## PE P-34:0

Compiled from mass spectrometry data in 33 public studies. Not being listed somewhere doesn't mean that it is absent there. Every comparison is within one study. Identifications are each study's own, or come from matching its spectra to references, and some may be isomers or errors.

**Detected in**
blood plasma (Homo sapiens) — 6 studies
retina (Mus musculus) — 3 studies
sciatic nerve (Mus musculus) — 3 studies
kidney (Mus musculus) — 2 studies
blood plasma (Mus musculus) — 2 studies
eggs (Aedes albopictus) — 1 study
MDA-MB-468 cells (Homo sapiens) — 1 study
Huh-7 Lok cells (Homo sapiens) — 1 study
blood serum (Homo sapiens) — 1 study
GSC 8-11 cells (Homo sapiens) — 1 study
pancreatic cyst fluid (Homo sapiens) — 1 study
skeletal muscle (Homo sapiens) — 1 study
muscle (Homo sapiens) — 1 study
subcutaneous adipose tissue (Homo sapiens) — 1 study
visceral adipose tissue (Homo sapiens) — 1 study
prostate (Homo sapiens) — 1 study
22Rv1 cells (Homo sapiens) — 1 study
HCT116 cells (Homo sapiens) — 1 study
frontal cortex (Homo sapiens) — 1 study
liver (Mus musculus) — 1 study
dorsal root ganglion (Mus musculus) — 1 study
macrophages (Mus musculus) — 1 study
skeletal muscle (Mus musculus) — 1 study
blood serum (Mus musculus) — 1 study
entorhinal cortex (Mus musculus) — 1 study
primary visual cortex (Mus musculus) — 1 study
cortical neurons (Mus musculus) — 1 study
heart (Mus musculus) — 1 study
blood plasma (Rattus norvegicus) — 1 study
supraspinatus muscle (Rattus norvegicus) — 1 study
distal colon (Rattus norvegicus) — 1 study
colon (Rattus norvegicus) — 1 study
intestinal neoplasm (Rattus norvegicus) — 1 study

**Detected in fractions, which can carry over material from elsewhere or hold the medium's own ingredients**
frontal cortex, extracellular vesicles (Homo sapiens) — 1 study
gastrocnemius muscle, mitochondria (Rattus norvegicus) — 1 study

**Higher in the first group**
db/db diabetic vs db/m control — blood plasma of mice — 2.3× (n=5)
high-fat diet vs control diet, at 16 weeks — blood plasma of male C57BL/6 mice — 3.3× (n=10)
outer layer of 3D spheroid vs 2D monolayer — human HCT 116 colon carcinoma cells — 1.9× (n=4)
high-fat diet vs control diet, at 24 weeks — sciatic nerve of male C57BL/6 mice — 1.7× (n=9)

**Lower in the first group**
30 days after rotator cuff tear vs before tear — left supraspinatus muscle of rats — 1.9× (n=5)
60 days after rotator cuff tear vs before tear — left supraspinatus muscle of rats — 1.9× (n=5)